**Anionic metabolites in the heart of wild-type mice at a symptomatic age (reversed-phase, negative ion mode)**

Wild-type littermates of Chchd10 S59L/+ knock-in mice were sampled at the symptomatic stage. Hearts were flash frozen and extracted in acetonitrile/water. Metabolites were measured by targeted reversed-phase LC-MS in negative ion mode against a library of authentic standards.

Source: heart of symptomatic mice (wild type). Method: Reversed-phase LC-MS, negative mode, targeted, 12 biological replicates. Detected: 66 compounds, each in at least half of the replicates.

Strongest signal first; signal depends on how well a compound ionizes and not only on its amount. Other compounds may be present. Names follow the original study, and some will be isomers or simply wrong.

• Taurine
• Lactic acid
• AMP
• Isocitric acid
• Glucose 6-phosphate
• IMP
• Inosine
• Glutamic acid
• Malic acid
• Aspartic acid
• Cysteinesulfinic acid
• Azelaic acid
• Ribose 5-phosphate
• Xanthine
• Fumaric acid
• Creatine
• GMP
• Glucose
• Pantothenic acid
• UMP
• Uridine
• Succinic acid
• Pyroglutamic acid
• N-Acetylaspartic acid
• Suberic acid
• Gluconic acid
• N-Acetyl-4-O-acetylneuraminic acid
• 2-Hydroxybutyric acid
• Linoleic acid
• Allantoin
• Histidine
• Phosphoethanolamine
• Serine
• Arginine
• Palmitic acid
• Phenylalanine
• Tyrosine
• Homoserine
• Hippuric acid
• Phosphocreatine
• Glyceric acid
• trans-Aconitic acid
• 3-Methylglutaric acid
• Tryptophan
• 2-Aminoethylphosphonic acid
• Asparagine or 3-Ureidopropionic acid
• Citrulline
• Creatinine
• Citramalic acid
• 10-Hydroxydecanoic acid
• Stearic acid
• Mannitol
• Thymidine
• 4-Methyl-2-oxopentanoic acid
• 4-Methyl-2-oxovaleric acid
• Malonic acid
• Cysteic acid
• Hydroxydodecanoic acid
• Methionine
• Arabitol
• Uracil
• 3-(4-Hydroxyphenyl)lactic acid
• Ethylmalonic acid
• Lysine
• Carnosine
• N-Acetyltryptophan

Taurine and lactate lead the list. Nucleotides (AMP, IMP) and glycolytic and TCA-cycle intermediates such as glucose 6-phosphate, isocitrate, malate, fumarate and succinate follow, as expected for working cardiac muscle.